Uncharacterized protein (ARHGAP24), Gallus gallus

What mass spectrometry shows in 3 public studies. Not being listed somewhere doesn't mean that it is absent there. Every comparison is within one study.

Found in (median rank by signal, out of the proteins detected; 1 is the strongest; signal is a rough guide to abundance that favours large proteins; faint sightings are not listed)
- bursa of Fabricius (Gallus gallus with Reticuloendotheliosis virus) — no. 360 of 5600 (1 study)
- DT40 cells — no. 2700 of 6100 (1 study)

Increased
- day 6 vs day 1 of chondrogenic culture — chondrogenic micromass cultures from chicken embryonic limb bud chondroprogenitor cells — 1.6x (n=3)